== Staphylococcus aureus EVE domain-containing protein (SAOUHSC_02383) ==

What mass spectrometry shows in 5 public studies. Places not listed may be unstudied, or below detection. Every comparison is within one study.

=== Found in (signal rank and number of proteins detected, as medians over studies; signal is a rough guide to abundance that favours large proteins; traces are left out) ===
* cultured cells — #530 of 1500 (5 studies, 430 to 650)

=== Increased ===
* sorafenib-resistant isolate (1st) vs wild type [Staphylococcus aureus NCTC 8325 cells grown in B medium]: 1.7-fold (n=4)
* sorafenib-resistant isolate (2nd) vs wild type [Staphylococcus aureus NCTC 8325 cells grown in B medium]: 1.7-fold (n=4)